## Trove2 TROVE domain family, member 2 in Rattus norvegicus

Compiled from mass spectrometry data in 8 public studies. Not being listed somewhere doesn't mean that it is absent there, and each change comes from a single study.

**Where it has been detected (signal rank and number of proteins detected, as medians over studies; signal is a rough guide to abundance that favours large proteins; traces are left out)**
* neurointermediate lobe of pituitary	rank 1500 of 7800 (1 study)
* right atrium	rank 1300 of 5700 (1 study)
* left atrium	rank 1300 of 5600 (1 study)
* oligodendrocyte precursor cells	rank 1100 of 3400 (1 study)
* right ventricle	rank 2000 of 5300 (1 study)
* left ventricle	rank 2300 of 5400 (1 study)
* heart	rank 2600 of 6700 (1 study)
* cardiomyocytes	rank 2500 of 5500 (1 study)
* brain	rank 2300 of 3300 (1 study)
* R28 cells	rank 2800 of 4200 (1 study)

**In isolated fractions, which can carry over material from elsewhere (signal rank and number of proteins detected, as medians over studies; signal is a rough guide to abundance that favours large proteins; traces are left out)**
* L6 myoblasts, membranes	rank 1500 of 6200 (1 study)

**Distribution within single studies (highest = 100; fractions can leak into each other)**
* right atrium 100, left atrium 89, right ventricle 44, left ventricle 31

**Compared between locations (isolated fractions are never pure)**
* heart tissue of rats; left atrium vs left ventricle: 2.7-fold higher (n=3)
* heart tissue of rats; right atrium vs right ventricle: 2.1-fold higher (n=3)